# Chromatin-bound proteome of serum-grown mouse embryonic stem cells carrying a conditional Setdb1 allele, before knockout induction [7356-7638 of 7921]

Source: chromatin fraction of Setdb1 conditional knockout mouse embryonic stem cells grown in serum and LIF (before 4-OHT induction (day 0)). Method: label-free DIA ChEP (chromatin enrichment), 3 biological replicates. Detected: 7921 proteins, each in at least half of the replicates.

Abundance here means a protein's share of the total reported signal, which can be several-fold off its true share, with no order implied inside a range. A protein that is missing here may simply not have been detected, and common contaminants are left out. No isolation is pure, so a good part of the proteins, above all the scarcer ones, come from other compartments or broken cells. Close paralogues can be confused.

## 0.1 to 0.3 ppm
Abhd10, Palmitoyl-protein thioesterase ABHD10, mitochondrial	known location: mitochondrion
Acox1, Peroxisomal acyl-coenzyme A oxidase 1	known location: peroxisome
Acsl6, Long-chain-fatty-acid--CoA ligase 6	known location: mitochondrion and peroxisome
Airim, AFG2-interacting ribosome maturation factor	known location: nucleus and cytoplasm
Ankrd13c, Ankyrin repeat domain-containing protein 13C	known location: endoplasmic reticulum
Arel1, Apoptosis-resistant E3 ubiquitin protein ligase 1
Armc7, Armadillo repeat-containing protein 7
Armcx2, Armadillo repeat-containing X-linked protein 2	known location: mitochondrion
Asap1, Arf-GAP with SH3 domain, ANK repeat and PH domain-containing protein 1	known location: cytoplasm and membrane
Atp7a, Copper-transporting ATPase 1	known location: Golgi and cell membrane
Atp9b, Probable phospholipid-transporting ATPase IIB	known location: Golgi
Bcdin3d, RNA 5'-monophosphate methyltransferase	known location: cytoplasm
Brap, BRCA1-associated protein	known location: cytoplasm
C2cd2l, Phospholipid transfer protein C2CD2L	known location: endoplasmic reticulum and cell membrane
Camk2b, calcium/calmodulin-dependent protein kinase
Ccdc191, Coiled-coil domain containing 191
Ccm2, Cerebral cavernous malformations protein 2 homolog	known location: cytoplasm
Ccndbp1, Cyclin-D1-binding protein 1	known location: cytoplasm and nucleus
Cdkn1c, Cyclin-dependent kinase inhibitor 1C	known location: nucleus
Cebpd, CCAAT/enhancer-binding protein delta	known location: nucleus
Cenpx, Centromere protein X	known location: nucleus and chromosome
Clcc1, Chloride channel CLIC-like protein 1	known location: endoplasmic reticulum
Clgn, Calmegin	known location: endoplasmic reticulum
Cln6, Ceroid-lipofuscinosis, neuronal 6
Clptm1l, Lipid scramblase CLPTM1L	known location: endoplasmic reticulum
Coa3, Cytochrome c oxidase assembly factor 3 homolog, mitochondrial	known location: mitochondrion
Crtc2, CREB-regulated transcription coactivator 2	known location: cytoplasm and nucleus
Cyp2s1, Cytochrome P450 2S1	known location: endoplasmic reticulum and microsome membrane
Cyp4f13, Cytochrome P450 CYP4F13
Dip2c, Dip2c protein
Dtd2, D-aminoacyl-tRNA deacylase 2	known location: cytoplasm
Dusp28, Dual specificity phosphatase 28
Elavl4, ELAV-like protein 4	known location: cytoplasm and perikaryon
Eml3, Echinoderm microtubule-associated protein-like 3	known location: cytoplasm and cytoskeleton
Fam120b, Constitutive coactivator of peroxisome proliferator-activated receptor gamma	known location: nucleus
Fam193b, Protein FAM193B	known location: cytoplasm and nucleus
Fbxo25, F-box only protein 25	known location: nucleus
Fermt1, Fermitin family homolog 1	known location: cytoplasm and cytoskeleton
Ferry3, FERRY endosomal RAB5 effector complex subunit 3	known location: cytoplasm and early endosome
Fgd5, FYVE, RhoGEF and PH domain-containing protein 5	known location: cytoplasm and cytoskeleton
Gdpd1, Lysophospholipase D GDPD1	known location: cytoplasm and membrane
Gkap1, G kinase-anchoring protein 1	known location: Golgi
Gnb4, Guanine nucleotide-binding protein subunit beta-4
Golga7, Golgin subfamily A member 7	known location: Golgi
Gosr1, Golgi SNAP receptor complex member 1	known location: Golgi
Gpr180, Integral membrane protein GPR180	known location: membrane
Gpr89, Golgi pH regulator	known location: Golgi
Greb1l, GREB1-like protein	known location: membrane
Harbi1, Putative nuclease HARBI1	known location: nucleus and cytoplasm
Ica1, Islet cell autoantigen 1	known location: cytoplasm and cytosol
Ift25, Intraflagellar transport protein 25 homolog	known location: cell projection and cilium
Igf1r, Insulin-like growth factor 1 receptor	known location: cell membrane
Inava, Innate immunity activator protein	known location: nucleus and cytoplasm
Inpp5d, Phosphatidylinositol 3,4,5-trisphosphate 5-phosphatase 1	known location: cytoplasm and cell membrane
Jak1, Tyrosine-protein kinase
Kptn, KICSTOR complex protein kaptin	known location: lysosome and cell projection
Ksr1, Kinase suppressor of Ras 1	known location: cytoplasm and membrane
Lmo4, LIM domain only 4
Lrrc1, Leucine-rich repeat-containing protein 1	known location: cytoplasm and membrane
Lysmd3, LysM and putative peptidoglycan-binding domain-containing protein 3	known location: cell membrane and Golgi
Man1a2, Mannosyl-oligosaccharide 1,2-alpha-mannosidase IB	known location: Golgi
Mbnl3, Muscleblind-like protein 3	known location: nucleus and cytoplasm
Mcf2, Mcf.2 transforming sequence
Mettl25, Probable methyltransferase-like protein 25
Mmp11, Stromelysin-3	known location: secreted and extracellular space
Mocs2, Molybdopterin synthase catalytic subunit
Mospd3, Motile sperm domain-containing protein 3	known location: membrane
Mtm1, Myotubularin	known location: cytoplasm and cell membrane
Mxra7, Matrix-remodeling-associated protein 7	known location: membrane
Mybl1, Myb-related protein A	known location: nucleus
Myl3, Myosin light chain 3
Ndufs5, NADH dehydrogenase [ubiquinone] iron-sulfur protein 5	known location: mitochondrion
Nr6a1, Nuclear receptor subfamily 6 group A member 1	known location: nucleus
Nudt17, m7GpppN-mRNA hydrolase NUDT17
Ormdl2, ORM1-like protein 2	known location: endoplasmic reticulum
Otub2, ubiquitinyl hydrolase 1
Oxr1, Oxidation resistance protein 1
Pccb, Propionyl-CoA carboxylase beta chain, mitochondrial	known location: mitochondrion
Pigu, GPI-anchor transamidase component PIGU	known location: endoplasmic reticulum
Pigx, GPI alpha-1,4-mannosyltransferase I, stabilizing subunit	known location: endoplasmic reticulum
Poc1b, POC1 centriolar protein homolog B	known location: cytoplasm and cytoskeleton
Poll, DNA polymerase lambda	known location: nucleus
Ppm1j, Protein phosphatase 1J
Ppm1m, Protein phosphatase 1M	known location: nucleus
Ppp1r35, Protein phosphatase 1 regulatory subunit 35	known location: cytoplasm and cytoskeleton
Prdm11, PR domain containing 11
Prune2, Protein prune homolog 2	known location: cytoplasm
Ptprs, Receptor-type tyrosine-protein phosphatase S	known location: cell membrane and cell projection
Q24JP4, Uncharacterized protein C5orf47 homolog
Q8R092, Protein C1orf43 homolog	known location: membrane and Golgi
Q91Z58, Uncharacterized protein C6orf132 homolog
Rab28, Ras-related protein Rab-28	known location: cell membrane and cytoplasm
Reep2, Receptor expression-enhancing protein 2	known location: membrane
Rgs3, Regulator of G-protein signaling 3	known location: cytoplasm and cell membrane
Rmdn1, Regulator of microtubule dynamics protein 1	known location: cytoplasm and cytoskeleton
Rp2, Protein XRP2	known location: cell membrane and cell projection
Rpgr, X-linked retinitis pigmentosa GTPase regulator	known location: Golgi and cytoplasm
Rps6kc1, Ribosomal protein S6 kinase delta-1	known location: cytoplasm and membrane
Sdcbp2, Syntenin-2	known location: cytoplasm and nucleus
Sec14l4, SEC14-like protein 4
Selenos, Selenoprotein S	known location: endoplasmic reticulum and cytoplasm
Sigirr, Single Ig IL-1-related receptor	known location: membrane
Sipa1, Signal-induced proliferation associated gene 1
Sirt2, NAD-dependent protein deacetylase sirtuin-2	known location: nucleus and cytoplasm
Slc16a3, Monocarboxylate transporter 4	known location: cell membrane and basolateral cell membrane
Slc38a7, Sodium-coupled neutral amino acid transporter 7	known location: lysosome and cell projection
Spryd7, SPRY domain-containing protein 7
Stard7, StAR-related lipid transfer protein 7, mitochondrial	known location: mitochondrion
Ston1, Stonin-1	known location: cytoplasm and membrane
Ston2, Stonin-2	known location: cytoplasm and membrane
Sumf1, Formylglycine-generating enzyme	known location: endoplasmic reticulum
Tceal5, Transcription elongation factor A protein-like 5	known location: nucleus
Tcfl5, Tcfl5 protein
Tex2, Testis-expressed protein 2	known location: endoplasmic reticulum and nucleus
Themis2, Protein THEMIS2	known location: nucleus and cytoplasm
Tmem59, Transmembrane protein 59	known location: late endosome membrane and lysosome
Tnip2, TNFAIP3-interacting protein 2	known location: cytoplasm
Tnrc6a, Trinucleotide repeat-containing gene 6A protein	known location: cytoplasm and p-body
Tpd52l1, Tumor protein D53
Trex1, Three-prime repair exonuclease 1	known location: nucleus and cytoplasm
Trmo, tRNA (adenine(37)-N6)-methyltransferase
Tspyl5, Testis-specific Y-encoded-like protein 5
Tug1, Taurine up-regulated 1 protein	known location: nucleus and mitochondrion
Vgll4, Vestigial like family member 4
Vps54, Vacuolar protein sorting-associated protein 54	known location: Golgi and membrane
Zfp109, Zinc finger protein 109
Zfp39, Zinc finger protein 39	known location: nucleus
Zfp398, Zinc finger protein 398
Zfp612, Zinc finger protein 612
Zfp780b, Zinc finger protein 780B
Zfp945, A630033E08Rik protein
Zup1, Zinc finger-containing ubiquitin peptidase 1	known location: cytoplasm and nucleus

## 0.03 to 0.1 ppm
Abhd11, sn-1-specific diacylglycerol lipase ABHD11	known location: mitochondrion
Abhd17a, Alpha/beta hydrolase domain-containing protein 17A	known location: cell membrane and endosome membrane
Aff2, AF4/FMR2 family member 2	known location: nucleus
Akap7, A-kinase anchor protein 7 isoform gamma	known location: nucleus and cytoplasm
Amd2/Amd1, S-adenosylmethionine decarboxylase proenzyme 2
Ankle1, Ankyrin repeat and LEM domain-containing protein 1	known location: cytoplasm and nucleus
Ankrd35, Ankyrin repeat domain 35
Arl4c, ADP-ribosylation factor-like protein 4C	known location: cell projection and filopodium
Arnt2, Aryl hydrocarbon receptor nuclear translocator 2	known location: nucleus
Aste1, Single-strand DNA endonuclease ASTE1
Bach2, Transcription regulator protein BACH2	known location: cytoplasm and nucleus
Bcar3, Breast cancer anti-estrogen resistance protein 3 homolog	known location: cytoplasm and cell junction
Bend5, BEN domain-containing protein 5
Bgn, Biglycan	known location: secreted and extracellular space
Bhlhe41, Class E basic helix-loop-helix protein 41	known location: nucleus
Bloc1s1, Biogenesis of lysosome-related organelles complex 1 subunit 1	known location: mitochondrion and cytoplasm
Bltp1, Bridge-like lipid transfer protein family member 1	known location: cell membrane and endoplasmic reticulum
Caprin2, Caprin-2	known location: cytoplasm and cell membrane
Ccnd1, G1/S-specific cyclin-D1	known location: nucleus and cytoplasm
Cdkn2a, Tumor suppressor ARF	known location: nucleus and nucleolus
Cgas, Cyclic GMP-AMP synthase	known location: nucleus and chromosome
Chkb, Choline/ethanolamine kinase
Chpf, Chondroitin sulfate synthase 2	known location: Golgi and cytoplasm
Cinp, Cyclin-dependent kinase 2-interacting protein	known location: nucleus
Cln8, Protein CLN8	known location: endoplasmic reticulum
Clybl, Citramalyl-CoA lyase, mitochondrial	known location: mitochondrion
Cnksr1, Connector enhancer of kinase suppressor of Ras 1
Commd8, COMM domain-containing protein 8	known location: cytoplasm and nucleus
Crem, cAMP-responsive element modulator
Crybg1, Crystallin beta-gamma domain containing 1
Crybg3, Beta-gamma crystallin domain containing 3
Dmc1, Meiotic recombination protein DMC1/LIM15 homolog	known location: nucleus and chromosome
Dzip1, Cilium assembly protein DZIP1	known location: cytoplasm and cytoskeleton
Efs, Embryonal Fyn-associated substrate
Eid2, EP300-interacting inhibitor of differentiation 2	known location: nucleus
En2, Homeobox protein engrailed-2	known location: nucleus
Fahd1, Oxaloacetate tautomerase FAHD1, mitochondrial	known location: mitochondrion and cytoplasm
Fam110a, Protein FAM110A	known location: cytoplasm and cytoskeleton
Fam20b, Glycosaminoglycan xylosylkinase	known location: Golgi
Fam241b, Protein FAM241B	known location: membrane
Foxo4, Forkhead box protein O4	known location: cytoplasm and nucleus
Frmd4a, FERM domain-containing protein 4A	known location: cytoplasm and cytoskeleton
Fsd1l, FSD1-like protein
Gadd45a, Growth arrest and DNA damage-inducible protein GADD45 alpha	known location: nucleus
Galnt6, Polypeptide N-acetylgalactosaminyltransferase 6	known location: Golgi
Gas2, Growth arrest-specific protein 2	known location: cytoplasm and cytoskeleton
Gdap1l1, Ganglioside-induced differentiation-associated protein 1-like 1
Glyctk, Glycerate kinase	known location: cytoplasm
Gm28778, N(6)-L-threonylcarbamoyladenine synthase
Golga1, Golgin subfamily A member 1	known location: Golgi and cytoplasmic vesicle
Gorasp1, Golgi reassembly-stacking protein 1	known location: Golgi
Gtf2h5, General transcription factor IIH subunit 5	known location: nucleus and cytoplasm
Hgsnat, Heparan-alpha-glucosaminide N-acetyltransferase	known location: lysosome
Hmgn3, High mobility group nucleosome-binding domain-containing protein 3	known location: nucleus
Hspa12a, Heat shock 70 kDa protein 12A	known location: cytoplasm and nucleus
Ier2, Immediate early response gene 2 protein	known location: cytoplasm and nucleus
Ift20, Intraflagellar transport protein 20 homolog	known location: Golgi and cytoplasm
Inpp5k, Inositol polyphosphate 5-phosphatase K	known location: endoplasmic reticulum and cytoplasm
Irak1bp1, Interleukin-1 receptor-associated kinase 1-binding protein 1	known location: cytoplasm and nucleus
Irgm1, Immunity-related GTPase family M protein 1	known location: Golgi and cell membrane
Jrk, Jerky protein	known location: nucleus
Kctd6, BTB/POZ domain-containing protein KCTD6	known location: cytoplasm and myofibril
Khdc3, KH domain-containing protein 3	known location: cytoplasm and cell cortex
Kiz, Centrosomal protein kizuna	known location: cytoplasm and cytoskeleton
Klhdc10, Kelch domain-containing protein 10	known location: nucleus and cytoplasm
Lamp2, Lysosome-associated membrane glycoprotein 2	known location: lysosome and endosome membrane
Lin52, Protein lin-52 homolog
Lpin3, Phosphatidate phosphatase LPIN3	known location: nucleus
Lrrc8c, Volume-regulated anion channel subunit LRRC8C	known location: cell membrane and endoplasmic reticulum
Magi2, Membrane-associated guanylate kinase, WW and PDZ domain-containing protein 2	known location: cytoplasm and late endosome
Map2k5, Dual specificity mitogen-activated protein kinase kinase 5	known location: cytoplasm
Med21, Mediator of RNA polymerase II transcription subunit 21	known location: nucleus
Miga2, Mitoguardin 2	known location: mitochondrion
Mpdz, Multiple PDZ domain protein	known location: cell membrane and apical cell membrane
Mphosph9, M-phase phosphoprotein 9	known location: cytoplasm and cytoskeleton
Mtcl2, Microtubule cross-linking factor 2	known location: secreted and cytoplasm
Mterf3, Transcription termination factor 3, mitochondrial	known location: mitochondrion
Mthfr, Methylenetetrahydrofolate reductase (NADPH)
Mtus2, Microtubule-associated tumor suppressor candidate 2 homolog	known location: cytoplasm and cytoskeleton
Myo19, Unconventional myosin-XIX	known location: mitochondrion and cytoplasm
Nckap5l, Nck-associated protein 5-like	known location: cytoplasm and cytoskeleton
Nhsl1, NHS-like 1
Notch1, Neurogenic locus notch homolog protein 1	known location: cell membrane and late endosome membrane
Nynrin, Protein NYNRIN	known location: membrane
Ocln, Occludin	known location: cell membrane and cell junction
Otud6a, OTU domain-containing protein 6A
Pank3, Pantothenate kinase 3	known location: cytoplasm
Parpbp, PCNA-interacting partner	known location: cytoplasm and nucleus
Pex10, Peroxisome biogenesis factor 10	known location: peroxisome
Phka1, Phosphorylase b kinase regulatory subunit alpha, skeletal muscle isoform	known location: cell membrane
Phldb3, Pleckstrin homology like domain, family B, member 3
Phospho1, Phosphoethanolamine/phosphocholine phosphatase	known location: extracellular vesicle
Pigl, N-acetylglucosaminyl-phosphatidylinositol de-N-acetylase	known location: endoplasmic reticulum
Plekhg1, Pleckstrin homology domain containing, family G (with RhoGef domain) member 1
Plxnb1, Plexin-B1	known location: cell membrane
Pnpla7, Patatin-like phospholipase domain-containing protein 7	known location: endoplasmic reticulum and lipid droplet
Polr2m, DNA-directed RNA polymerase II subunit GRINL1A	known location: nucleus
Prkab2, 5'-AMP-activated protein kinase subunit beta-2
Ptpdc1, Protein tyrosine phosphatase domain-containing protein 1
Rad52, DNA repair protein RAD52 homolog	known location: nucleus
Ralgps1, Ras-specific guanine nucleotide-releasing factor RalGPS1	known location: cytoplasm and cell membrane
Rapgef2, Rap guanine nucleotide exchange factor 2
Rce1, CAAX prenyl protease 2	known location: endoplasmic reticulum
Ripk4, Receptor-interacting serine/threonine-protein kinase 4	known location: cytoplasm and membrane
Rpia, Ribose-5-phosphate isomerase
Rrm2b, Ribonucleoside-diphosphate reductase subunit M2 B	known location: cytoplasm and nucleus
Saysd1, SAYSvFN domain-containing protein 1	known location: endoplasmic reticulum and cytoplasmic vesicle membrane
Secisbp2l, Selenocysteine insertion sequence-binding protein 2-like
Selenoo, Protein adenylyltransferase SelO, mitochondrial	known location: mitochondrion
Septin6, Septin-6	known location: cytoplasm and cytoskeleton
Sgpp1, Sphingosine-1-phosphate phosphatase 1	known location: endoplasmic reticulum and cell membrane
Sh2d4a, SH2 domain-containing protein 4A	known location: cytoplasm
Sh3gl3, SH3-domain GRB2-like 3
Sh3pxd2b, SH3 and PX domain-containing protein 2B	known location: cytoplasm and cell projection
Shld1, Shieldin complex subunit 1	known location: chromosome
Slc35b2, Adenosine 3'-phospho 5'-phosphosulfate transporter 1	known location: Golgi
Slc44a1, Choline transporter-like protein 1	known location: cell membrane and mitochondrion
Smarca2, SWI/SNF-related matrix-associated actin-dependent regulator of chromatin subfamily A member 2	known location: nucleus
Snrnp25, U11/U12 small nuclear ribonucleoprotein 25 kDa protein	known location: nucleus
Snx10, Sorting nexin-10	known location: cytoplasm and endosome membrane
Snx11, Sorting nexin-11	known location: cell membrane and endosome
Snx33, Sorting nexin-33	known location: cytoplasm and cytosol
Srcin1, SRC kinase signaling inhibitor 1
Ssh3, Protein phosphatase Slingshot homolog 3	known location: cytoplasm and cytoskeleton
Stard4, StAR-related lipid transfer protein 4
Steap3, Metalloreductase STEAP3	known location: endosome membrane
Tab3, TGF-beta-activated kinase 1 and MAP3K7-binding protein 3
Tars3, Threonine--tRNA ligase 2, cytoplasmic	known location: cytoplasm and nucleus
Tatdn1, Deoxyribonuclease TATDN1	known location: nucleus
Tbc1d4, TBC1 domain family member 4	known location: cytoplasm
Tet3, Methylcytosine dioxygenase TET3	known location: nucleus and chromosome
Tex264, Testis-expressed protein 264 homolog	known location: endoplasmic reticulum and cytoplasmic vesicle
Tlcd1, TLC domain-containing protein 1	known location: cell membrane
Tmem30a, Cell cycle control protein 50A	known location: membrane and cell membrane
Tnks2, Poly [ADP-ribose] polymerase tankyrase-2	known location: cytoplasm and Golgi
Tom1l1, TOM1-like protein 1	known location: Golgi and endosome membrane
Tomm22, Mitochondrial import receptor subunit TOM22 homolog	known location: mitochondrion
Triml1, Probable E3 ubiquitin-protein ligase TRIML1
Ttc3, RING-type E3 ubiquitin transferase
Tulp1, Tubby-related protein 1	known location: cytoplasm and cell membrane
Tyk2, Non-receptor tyrosine-protein kinase TYK2
Ugt8, 2-hydroxyacylsphingosine 1-beta-galactosyltransferase	known location: membrane and endoplasmic reticulum
Unc13b, Unc-13 homolog B
Usp49, Ubiquitin carboxyl-terminal hydrolase 49	known location: nucleus and cytoplasm
Vax2, Ventral anterior homeobox 2	known location: nucleus
Wdsub1, WD repeat, SAM and U-box domain-containing protein 1
Yipf3, Protein YIPF3	known location: cell membrane and Golgi
Zfp36l3, mRNA decay activator protein ZFP36L3	known location: cytoplasm and membrane
Zfp711, Zinc finger protein 711
Zfp882, Zinc finger protein 882
Znf608, Zinc finger protein 608